# Danio rerio polr2i (DNA-directed RNA polymerase subunit) [Q1LVK2]

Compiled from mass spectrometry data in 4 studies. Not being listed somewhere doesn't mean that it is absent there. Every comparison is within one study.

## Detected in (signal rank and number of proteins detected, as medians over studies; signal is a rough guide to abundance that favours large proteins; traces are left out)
- endothelial cells | no. 960 of 2000 (1 study)
- PAC2 cells | no. 1800 of 6400 (1 study)
- larval trunk | no. 2700 of 5700 (1 study)
- embryo | no. 2700 of 3800 (1 study)

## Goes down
- day 28 (late stationary phase) vs day 4 (early exponential phase), in zebrafish PAC2 embryonic cell line cultured cells: 2.1-fold (n=3)
- day 18 (early stationary phase) vs day 7 (mid-exponential phase), in zebrafish PAC2 embryonic cell line cultured cells: 1.8-fold (n=3)